## Ovis aries Parkinsonism associated deglycase (PARK7)

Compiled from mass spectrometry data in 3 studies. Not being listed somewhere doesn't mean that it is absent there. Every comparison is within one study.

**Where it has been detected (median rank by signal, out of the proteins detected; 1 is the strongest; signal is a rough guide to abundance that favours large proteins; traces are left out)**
• liver  rank 150 of 4800 (1 study)
• sperm  rank 220 of 580 (1 study)
• lymphatic muscle cells  rank 280 of 770 (1 study)